N-Oleoyl serine

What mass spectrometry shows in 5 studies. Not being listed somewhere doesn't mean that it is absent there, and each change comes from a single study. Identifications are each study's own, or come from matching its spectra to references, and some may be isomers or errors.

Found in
* blood serum (Homo sapiens) — 2 studies
* liver (Macaca fascicularis) — 1 study
* blood serum (Macaca fascicularis) — 1 study
* hepatic portal vein serum (Macaca fascicularis) — 1 study
* small intestine contents (Mus musculus) — 1 study
* small intestine contents (Mus musculus with Eggerthella lenta) — 1 study
* blood serum (Mus musculus) — 1 study